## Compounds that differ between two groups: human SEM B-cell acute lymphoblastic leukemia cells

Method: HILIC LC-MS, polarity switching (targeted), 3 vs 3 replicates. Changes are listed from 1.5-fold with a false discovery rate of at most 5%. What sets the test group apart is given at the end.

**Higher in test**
{"name": "Phosphoethanolamine", "factor": "3.6x", "replicates agreeing": "3/3"}
{"name": "Ribose 5-phosphate", "factor": "1.8x", "replicates agreeing": "3/3"}
{"name": "DHAP", "factor": "1.7x", "replicates agreeing": "3/3"}
{"name": "UTP", "factor": "1.6x", "replicates agreeing": "3/3"}

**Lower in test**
{"molecule": "Dihydroorotic acid", "factor": "3.4x", "replicates agreeing": "3/3"}
{"molecule": "AICAR", "factor": "2x", "replicates agreeing": "3/3"}
{"molecule": "CAR 4:0", "factor": "1.9x", "replicates agreeing": "3/3"}
{"molecule": "Fumaric acid", "factor": "1.9x", "replicates agreeing": "3/3"}
{"molecule": "ADP", "factor": "1.8x", "replicates agreeing": "3/3"}
{"molecule": "Ureidosuccinic acid", "factor": "1.8x", "replicates agreeing": "3/3"}
{"molecule": "N-Acetylserine", "factor": "1.7x", "replicates agreeing": "3/3"}
{"molecule": "IMP", "factor": "1.7x", "replicates agreeing": "3/3"}
{"molecule": "ATP", "factor": "1.6x", "replicates agreeing": "3/3"}
{"molecule": "Argininosuccinic acid", "factor": "1.6x", "replicates agreeing": "3/3"}

The comparison: 6-mercaptopurine (24 h) vs none, both with BCS. SEM B-cell acute lymphoblastic leukemia cells were kept for 6-8 days in the copper chelator bathocuproinedisulfonic acid (BCS), which limits copper for enzymes such as cytochrome c oxidase. Both sides received BCS, and one side additionally received 500 nM 6-mercaptopurine for the last 24 hours; polar metabolites were measured by targeted HILIC LC-MS. 6-Mercaptopurine is a thiopurine that is converted to thio-IMP and related nucleotides, which feedback-inhibit de novo purine synthesis and the conversion of IMP to AMP and GMP.

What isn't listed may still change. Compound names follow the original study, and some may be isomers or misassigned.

The purine synthesis intermediates AICAR and IMP fell, as expected if thiopurine nucleotides suppress the early committed step of de novo purine synthesis, and ATP and ADP were also lower. The pyrimidine precursors dihydroorotic acid and ureidosuccinic acid decreased as well, while phosphoethanolamine rose strongly.